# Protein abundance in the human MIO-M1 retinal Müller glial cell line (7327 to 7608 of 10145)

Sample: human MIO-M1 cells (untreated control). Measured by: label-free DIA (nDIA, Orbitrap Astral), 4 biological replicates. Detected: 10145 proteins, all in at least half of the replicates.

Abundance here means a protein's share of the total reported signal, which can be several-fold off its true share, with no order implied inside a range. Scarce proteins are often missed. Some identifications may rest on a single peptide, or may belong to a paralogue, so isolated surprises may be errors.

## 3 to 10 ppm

| Gene | Accession | Protein name |
| --- | --- | --- |
| ABCA2 | Q9BZC7 | ATP-binding cassette sub-family A member 2 |
| ABHD17B | Q5VST6 | Alpha/beta hydrolase domain-containing protein 17B |
| ABI3BP | Q7Z7G0 | Target of Nesh-SH3 |
| ACACB | O00763 | Acetyl-CoA carboxylase 2 |
| ACD | Q96AP0 | Adrenocortical dysplasia protein homolog |
| ADCY3 | O60266 | Adenylate cyclase type 3 |
| ADGRA2 | Q96PE1 | Adhesion G protein-coupled receptor A2 |
| AEBP1 | Q8IUX7 | Adipocyte enhancer-binding protein 1 |
| ALDH3A1 | P30838 | Aldehyde dehydrogenase, dimeric NADP-preferring |
| ALG12 | Q9BV10 | Dol-P-Man:Man(7)GlcNAc(2)-PP-Dol alpha-1,6-mannosyltransferase |
| ALKBH7 | Q9BT30 | Alpha-ketoglutarate-dependent dioxygenase alkB homolog 7, mitochondrial |
| AMOTL2 | Q9Y2J4 | Angiomotin-like protein 2 |
| ANGEL2 | Q5VTE6 | Protein angel homolog 2 |
| AP5M1 | Q9H0R1 | AP-5 complex subunit mu-1 |
| APOBEC3G | Q9HC16 | DNA dC->dU-editing enzyme APOBEC-3G |
| ARF1 | P84077 | ADP-ribosylation factor 1 |
| ARHGAP11A | Q6P4F7 | Rho GTPase-activating protein 11A |
| ARHGAP45 | Q92619 | Rho GTPase-activating protein 45 |
| ARMC5 | Q96C12 | Armadillo repeat-containing protein 5 |
| ARSK | Q6UWY0 | Arylsulfatase K |
| ASB1 | Q9Y576 | Ankyrin repeat and SOCS box protein 1 |
| ASB3 | Q9Y575 | Ankyrin repeat and SOCS box protein 3 |
| ATP5MC2 | Q06055 | ATP synthase F(0) complex subunit C2, mitochondrial |
| BDP1 | A6H8Y1 | Transcription factor TFIIIB component B'' homolog |
| BICRA | Q9NZM4 | BRD4-interacting chromatin-remodeling complex-associated protein |
| BNC1 | Q01954 | Zinc finger protein basonuclin-1 |
| BNIP3 | Q12983 | BCL2/adenovirus E1B 19 kDa protein-interacting protein 3 |
| BRF1 | Q92994 | Transcription factor IIIB 90 kDa subunit |
| BRMS1 | Q9HCU9 | Breast cancer metastasis-suppressor 1 |
| BTD | P43251 | Biotinidase |
| BTN2A2 | Q8WVV5 | Butyrophilin subfamily 2 member A2 |
| C1orf43 | Q9BWL3 | Protein C1orf43 |
| C2CD2L | O14523 | Phospholipid transfer protein C2CD2L |
| C4orf46 | Q504U0 | Renal cancer differentiation gene 1 protein |
| C5orf34 | Q96MH7 | Uncharacterized protein C5orf34 |
| C9orf72 | Q96LT7 | Guanine nucleotide exchange factor C9orf72 |
| CCDC127 | Q96BQ5 | Coiled-coil domain-containing protein 127 |
| CCDC171 | Q6TFL3 | Coiled-coil domain-containing protein 171 |
| CDC25B | P30305 | M-phase inducer phosphatase 2 |
| CDC7 | O00311 | Cell division cycle 7-related protein kinase |
| CDCA7L | Q96GN5 | Cell division cycle-associated 7-like protein |
| CDK10 | Q15131 | Cyclin-dependent kinase 10 |
| CENPT | Q96BT3 | Centromere protein T |
| CEP20 | Q96NB1 | Centrosomal protein 20 |
| CHCHD5 | Q9BSY4 | Coiled-coil-helix-coiled-coil-helix domain-containing protein 5 |
| CLEC2B | Q92478 | C-type lectin domain family 2 member B |
| CLK2 | P49760 | Dual specificity protein kinase CLK2 |
| CNNM2 | Q9H8M5 | Metal transporter CNNM2 |
| CNOT6L | Q96LI5 | CCR4-NOT transcription complex subunit 6-like |
| COL4A1 | P02462 | Collagen alpha-1(IV) chain |
| COL8A2 | P25067 | Collagen alpha-2(VIII) chain |
| CRYGS | P22914 | Gamma-crystallin S |
| CTDSPL | O15194 | CTD small phosphatase-like protein |
| DALRD3 | Q5D0E6 | DALR anticodon-binding domain-containing protein 3 |
| DBNDD1 | Q9H9R9 | Dysbindin domain-containing protein 1 |
| DCAF5 | Q96JK2 | DDB1- and CUL4-associated factor 5 |
| DCAF8L2 | P0C7V8 | DDB1- and CUL4-associated factor 8-like protein 2 |
| DDX11 | Q96FC9 | ATP-dependent DNA helicase DDX11 |
| DDX12P | Q92771 | Putative ATP-dependent DNA helicase DDX12 |
| DENND11 | A4D1U4 | DENN domain-containing protein 11 |
| DENND4B | O75064 | DENN domain-containing protein 4B |
| DERL2 | Q9GZP9 | Derlin-2 |
| DPF3 | Q92784 | Zinc finger protein DPF3 |
| DTL | Q9NZJ0 | Denticleless protein homolog |
| DTX3 | Q8N9I9 | Probable E3 ubiquitin-protein ligase DTX3 |
| DXO | O77932 | Decapping and exoribonuclease protein |
| DYNC2LI1 | Q8TCX1 | Cytoplasmic dynein 2 light intermediate chain 1 |
| EBF1 | Q9UH73 | Transcription factor COE1 |
| EFHD1 | Q9BUP0 | EF-hand domain-containing protein D1 |
| EFNB2 | P52799 | Ephrin-B2 |
| EFS | O43281 | Embryonal Fyn-associated substrate |
| EPB41L5 | Q9HCM4 | Band 4.1-like protein 5 |
| ESPL1 | Q14674 | Separin |
| ESRP2 | Q9H6T0 | Epithelial splicing regulatory protein 2 |
| ETS1 | P14921 | Protein C-ets-1 |
| EXTL3 | O43909 | Exostosin-like 3 |
| FAM107B | Q9H098 | Protein FAM107B |
| FAM169A | Q9Y6X4 | Soluble lamin-associated protein of 75 kDa |
| FAM83G | A6ND36 | Protein FAM83G |
| FASTKD1 | Q53R41 | FAST kinase domain-containing protein 1, mitochondrial |
| FBXL6 | Q8N531 | F-box/LRR-repeat protein 6 |
| FBXL8 | Q96CD0 | F-box/LRR-repeat protein 8 |
| FBXO28 | Q9NVF7 | F-box only protein 28 |
| FBXW8 | Q8N3Y1 | F-box/WD repeat-containing protein 8 |
| FIRRM | Q9NSG2 | FIGNL1-interacting regulator of recombination and mitosis |
| FLI1 | Q01543 | Friend leukemia integration 1 transcription factor |
| FLRT3 | Q9NZU0 | Leucine-rich repeat transmembrane protein FLRT3 |
| FNIP2 | Q9P278 | Folliculin-interacting protein 2 |
| FUT11 | Q495W5 | GDP-fucose protein O-fucosyltransferase 4 |
| FZD7 | O75084 | Frizzled-7 |
| GALNT10 | Q86SR1 | Polypeptide N-acetylgalactosaminyltransferase 10 |
| GALNT14 | Q96FL9 | Polypeptide N-acetylgalactosaminyltransferase 14 |
| GCAT | O75600 | 2-amino-3-ketobutyrate coenzyme A ligase, mitochondrial |
| GFRA1 | P56159 | GDNF family receptor alpha-1 |
| GMIP | Q9P107 | GEM-interacting protein |
| GPATCH2 | Q9NW75 | G patch domain-containing protein 2 |
| HSCB | Q8IWL3 | Iron-sulfur cluster co-chaperone protein HscB |
| HSPBAP1 | Q96EW2 | HSPB1-associated protein 1 |
| HTRA3 | P83110 | Serine protease HTRA3 |
| ICE1 | Q9Y2F5 | Little elongation complex subunit 1 |
| IFT46 | Q9NQC8 | Intraflagellar transport protein 46 homolog |
| IFT80 | Q9P2H3 | Intraflagellar transport protein 80 homolog |
| INPP5B | P32019 | Type II inositol 1,4,5-trisphosphate 5-phosphatase |
| JUP | P14923 | Junction plakoglobin |
| KAT2A | Q92830 | Histone acetyltransferase KAT2A |
| KCTD7 | Q96MP8 | BTB/POZ domain-containing protein KCTD7 |
| KDM3A | Q9Y4C1 | Lysine-specific demethylase 3A |
| KHNYN | O15037 | Protein KHNYN |
| KIF18A | Q8NI77 | Kinesin-like protein KIF18A |
| KLF3 | P57682 | Krueppel-like factor 3 |
| KRT80 | Q6KB66 | Keratin, type II cytoskeletal 80 |
| LAMB3 | Q13751 | Laminin subunit beta-3 |
| LCOR | Q96JN0 | Ligand-dependent corepressor |
| LIAS | O43766 | Lipoyl synthase, mitochondrial |
| LIMS3/LIMS4 | P0CW19 | LIM and senescent cell antigen-like-containing domain protein 3 |
| LMO4 | P61968 | LIM domain transcription factor LMO4 |
| LRP10 | Q7Z4F1 | Low-density lipoprotein receptor-related protein 10 |
| LRRC42 | Q9Y546 | Leucine-rich repeat-containing protein 42 |
| LZTS2 | Q9BRK4 | Leucine zipper putative tumor suppressor 2 |
| MALSU1 | Q96EH3 | Mitochondrial assembly of ribosomal large subunit protein 1 |
| MAPKAP1 | Q9BPZ7 | Target of rapamycin complex 2 subunit MAPKAP1 |
| MBIP | Q9NS73 | MAP3K12-binding inhibitory protein 1 |
| MCEE | Q96PE7 | Methylmalonyl-CoA epimerase, mitochondrial |
| MDK | P21741 | Midkine |
| MED8 | Q96G25 | Mediator of RNA polymerase II transcription subunit 8 |
| MIB2 | Q96AX9 | E3 ubiquitin-protein ligase MIB2 |
| MID1IP1 | Q9NPA3 | Mid1-interacting protein 1 |
| MNT | Q99583 | Max-binding protein MNT |
| MPC1 | Q9Y5U8 | Mitochondrial pyruvate carrier 1 |
| MPLKIP | Q8TAP9 | M-phase-specific PLK1-interacting protein |
| MPP7 | Q5T2T1 | MAGUK p55 subfamily member 7 |
| MPV17L2 | Q567V2 | Mpv17-like protein 2 |
| MRPL42 | Q9Y6G3 | Large ribosomal subunit protein mL42 |
| MT2A | P02795 | Metallothionein-2 |
| MTRF1L | Q9UGC7 | Peptide chain release factor 1-like, mitochondrial |
| MTRR | Q9UBK8 | Methionine synthase reductase |
| MUL1 | Q969V5 | Mitochondrial ubiquitin ligase activator of NFKB 1 |
| NABP1 | Q96AH0 | SOSS complex subunit B2 |
| NACC2 | Q96BF6 | Nucleus accumbens-associated protein 2 |
| NAP1L5 | Q96NT1 | Nucleosome assembly protein 1-like 5 |
| NAV2 | Q8IVL1 | Neuron navigator 2 |
| NDFIP1 | Q9BT67 | NEDD4 family-interacting protein 1 |
| NEBL | O76041 | Nebulette |
| NFATC1 | O95644 | Nuclear factor of activated T-cells, cytoplasmic 1 |
| NFKBIE | O00221 | NF-kappa-B inhibitor epsilon |
| NGFR | P08138 | Tumor necrosis factor receptor superfamily member 16 |
| NIPSNAP3B | Q9BS92 | Protein NipSnap homolog 3B |
| NPHP3 | Q7Z494 | Nephrocystin-3 |
| NRN1 | Q9NPD7 | Neuritin |
| NTHL1 | P78549 | Endonuclease III-like protein 1 |
| NUBPL | Q8TB37 | Iron-sulfur cluster transfer protein NUBPL |
| NUDT18 | Q6ZVK8 | 8-oxo-dGDP phosphatase NUDT18 |
| OGFRL1 | Q5TC84 | Opioid growth factor receptor-like protein 1 |
| OIP5 | O43482 | Protein Mis18-beta |
| OLFML2B | Q68BL8 | Olfactomedin-like protein 2B |
| OSBPL7 | Q9BZF2 | Oxysterol-binding protein-related protein 7 |
| OSCP1 | Q8WVF1 | Protein OSCP1 |
| P2RX4 | Q99571 | P2X purinoceptor 4 |
| PAG1 | Q9NWQ8 | Phosphoprotein associated with glycosphingolipid-enriched microdomains 1 |
| PALMD | Q9NP74 | Palmdelphin |
| PATJ | Q8NI35 | InaD-like protein |
| PCDH11X | Q9BZA7 | Protocadherin-11 X-linked |
| PCDHB14 | Q9Y5E9 | Protocadherin beta-14 |
| PCDHGA12 | O60330 | Protocadherin gamma-A12 |
| PCGF1 | Q9BSM1 | Polycomb group RING finger protein 1 |
| PDE4D | Q08499 | 3',5'-cyclic-AMP phosphodiesterase 4D |
| PECR | Q9BY49 | Peroxisomal trans-2-enoyl-CoA reductase |
| PGLYRP2 | Q96PD5 | N-acetylmuramoyl-L-alanine amidase |
| PHF21A | Q96BD5 | PHD finger protein 21A |
| PHLDA3 | Q9Y5J5 | Pleckstrin homology-like domain family A member 3 |
| PICK1 | Q9NRD5 | PRKCA-binding protein |
| PINK1 | Q9BXM7 | Serine/threonine-protein kinase PINK1, mitochondrial |
| PLA2G7 | Q13093 | Platelet-activating factor acetylhydrolase |
| PLEKHA3 | Q9HB20 | Pleckstrin homology domain-containing family A member 3 |
| PLXNA2 | O75051 | Plexin-A2 |
| PLXNA3 | P51805 | Plexin-A3 |
| POMT1 | Q9Y6A1 | Protein O-mannosyl-transferase 1 |
| PORCN | Q9H237 | Protein-serine O-palmitoleoyltransferase porcupine |
| POTEI | P0CG38 | POTE ankyrin domain family member I |
| PRADC1 | Q9BSG0 | Protease-associated domain-containing protein 1 |
| PRELP | P51888 | Prolargin |
| PRR12 | Q9ULL5 | Proline-rich protein 12 |
| PTPDC1 | A2A3K4 | Protein tyrosine phosphatase domain-containing protein 1 |
| PTPN13 | Q12923 | Tyrosine-protein phosphatase non-receptor type 13 |
| PTPRE | P23469 | Receptor-type tyrosine-protein phosphatase epsilon |
| R3HDM1 | Q15032 | R3H domain-containing protein 1 |
| RAB11FIP2 | Q7L804 | Rab11 family-interacting protein 2 |
| RAB1C | Q92928 | Putative Ras-related protein Rab-1C |
| RAB2B | Q8WUD1 | Ras-related protein Rab-2B |
| RAD17 | O75943 | Cell cycle checkpoint protein RAD17 |
| RARRES2 | Q99969 | Retinoic acid receptor responder protein 2 |
| RASSF1 | Q9NS23 | Ras association domain-containing protein 1 |
| RBP1 | P09455 | Retinol-binding protein 1 |
| RELL1 | Q8IUW5 | RELT-like protein 1 |
| RFLNB | Q8N5W9 | Refilin-B |
| RGL2 | O15211 | Ral guanine nucleotide dissociation stimulator-like 2 |
| RGP1 | Q92546 | RAB6A-GEF complex partner protein 2 |
| RHOBTB3 | O94955 | Rho-related BTB domain-containing protein 3 |
| RIC1 | Q4ADV7 | Guanine nucleotide exchange factor subunit RIC1 |
| RIN3 | Q8TB24 | Ras and Rab interactor 3 |
| RNF113B | Q8IZP6 | RING finger protein 113B |
| RNPC3 | Q96LT9 | RNA-binding region-containing protein 3 |
| RPL39L | Q96EH5 | Ribosomal protein eL39-like 2 |
| RPS6KC1 | Q96S38 | Ribosomal protein S6 kinase delta-1 |
| RRN3 | Q9NYV6 | RNA polymerase I-specific transcription initiation factor RRN3 |
| RTEL1 | Q9NZ71 | Regulator of telomere elongation helicase 1 |
| SERINC3 | Q13530 | Serine incorporator 3 |
| SETDB2 | Q96T68 | Histone-lysine N-methyltransferase SETDB2 |
| SIK2 | Q9H0K1 | Serine/threonine-protein kinase SIK2 |
| SLC20A2 | Q08357 | Sodium-dependent phosphate transporter 2 |
| SLC22A17 | Q8WUG5 | Solute carrier family 22 member 17 |
| SLC23A2 | Q9UGH3 | Solute carrier family 23 member 2 |
| SLC25A16 | P16260 | Solute carrier family 25 member 16 |
| SLC25A52 | Q3SY17 | Mitochondrial nicotinamide adenine dinucleotide transporter SLC25A52 |
| SLC26A6 | Q9BXS9 | Solute carrier family 26 member 6 |
| SLC36A1 | Q7Z2H8 | Proton-coupled amino acid transporter 1 |
| SLC37A4 | O43826 | Glucose-6-phosphate exchanger SLC37A4 |
| SLIT3 | O75094 | Slit homolog 3 protein |
| SMYD4 | Q8IYR2 | Protein-lysine N-methyltransferase SMYD4 |
| SNAP47 | Q5SQN1 | Synaptosomal-associated protein 47 |
| SNX32 | Q86XE0 | Sorting nexin-32 |
| SPTLC3 | Q9NUV7 | Serine palmitoyltransferase 3 |
| SSBP2 | P81877 | Single-stranded DNA-binding protein 2 |
| SSH2 | Q76I76 | Protein phosphatase Slingshot homolog 2 |
| STAG3 | Q9UJ98 | Cohesin subunit SA-3 |
| STIM2 | Q9P246 | Stromal interaction molecule 2 |
| STK11 | Q15831 | Serine/threonine-protein kinase STK11 |
| STK35 | Q8TDR2 | Serine/threonine-protein kinase 35 |
| STS | P08842 | Steryl-sulfatase |
| SUMO3 | P55854 | Small ubiquitin-related modifier 3 |
| SUPT20H | Q8NEM7 | Transcription factor SPT20 homolog |
| SYNGR1 | O43759 | Synaptogyrin-1 |
| TAB3 | Q8N5C8 | TGF-beta-activated kinase 1 and MAP3K7-binding protein 3 |
| TAF1B | Q53T94 | TATA box-binding protein-associated factor RNA polymerase I subunit B |
| TAF3 | Q5VWG9 | Transcription initiation factor TFIID subunit 3 |
| TAF4B | Q92750 | Transcription initiation factor TFIID subunit 4B |
| TAF5L | O75529 | TAF5-like RNA polymerase II p300/CBP-associated factor-associated factor 65 kDa subunit 5L |
| TAPBPL | Q9BX59 | Tapasin-related protein |
| TBC1D7 | Q9P0N9 | TBC1 domain family member 7 |
| TCEAL1 | Q15170 | Transcription elongation factor A protein-like 1 |
| TCF7L2 | Q9NQB0 | Transcription factor 7-like 2 |
| TICRR | Q7Z2Z1 | Treslin |
| TMCO3 | Q6UWJ1 | Transmembrane and coiled-coil domain-containing protein 3 |
| TMEM50B | P56557 | Transmembrane protein 50B |
| TMTC2 | Q8N394 | Protein O-mannosyl-transferase TMTC2 |
| TNFAIP8 | O95379 | Tumor necrosis factor alpha-induced protein 8 |
| TNK2 | Q07912 | Activated CDC42 kinase 1 |
| TNRC6C | Q9HCJ0 | Trinucleotide repeat-containing gene 6C protein |
| TRAF1 | Q13077 | TNF receptor-associated factor 1 |
| TRBV28 | A0A5B6 | T cell receptor beta variable 28 |
| TRIAP1 | O43715 | TP53-regulated inhibitor of apoptosis 1 |
| TRPS1 | Q9UHF7 | Zinc finger transcription factor Trps1 |
| TTC7B | Q86TV6 | Tetratricopeptide repeat protein 7B |
| TUBGCP5 | Q96RT8 | Gamma-tubulin complex component 5 |
| TUBGCP6 | Q96RT7 | Gamma-tubulin complex component 6 |
| TXNL4B | Q9NX01 | Thioredoxin-like protein 4B |
| TYW3 | Q6IPR3 | tRNA wybutosine-synthesizing protein 3 homolog |
| ULBP3 | Q9BZM4 | UL16-binding protein 3 |
| UNC119 | Q13432 | Protein unc-119 homolog A |
| UQCC4 | Q4G0I0 | Ubiquinol-cytochrome c reductase complex assembly factor 4 |
| USP1 | O94782 | Ubiquitin carboxyl-terminal hydrolase 1 |
| USP20 | Q9Y2K6 | Ubiquitin carboxyl-terminal hydrolase 20 |
| WDR24 | Q96S15 | GATOR2 complex protein WDR24 |
| WDR5B | Q86VZ2 | WD repeat-containing protein 5B |
| WDSUB1 | Q8N9V3 | WD repeat, SAM and U-box domain-containing protein 1 |
| WRAP73 | Q9P2S5 | WD repeat-containing protein WRAP73 |
| WWOX | Q9NZC7 | WW domain-containing oxidoreductase |
| XYLT2 | Q9H1B5 | Xylosyltransferase 2 |
| YIPF1 | Q9Y548 | Protein YIPF1 |
| ZBTB20 | Q9HC78 | Zinc finger and BTB domain-containing protein 20 |
| ZBTB21 | Q9ULJ3 | Zinc finger and BTB domain-containing protein 21 |
| ZBTB7A | O95365 | Zinc finger and BTB domain-containing protein 7A |
| ZC3H12C | Q9C0D7 | Probable ribonuclease ZC3H12C |
| ZDHHC6 | Q9H6R6 | Palmitoyltransferase ZDHHC6 |
| ZDHHC7 | Q9NXF8 | Palmitoyltransferase ZDHHC7 |
| ZKSCAN1 | P17029 | Zinc finger protein with KRAB and SCAN domains 1 |
| ZNF106 | Q9H2Y7 | Zinc finger protein 106 |
| ZNF143 | P52747 | Zinc finger protein 143 |
| ZNF407 | Q9C0G0 | Zinc finger protein 407 |
| ZNF521 | Q96K83 | Zinc finger protein 521 |
| ZNF526 | Q8TF50 | Zinc finger protein 526 |
| ZNF740 | Q8NDX6 | Zinc finger protein 740 |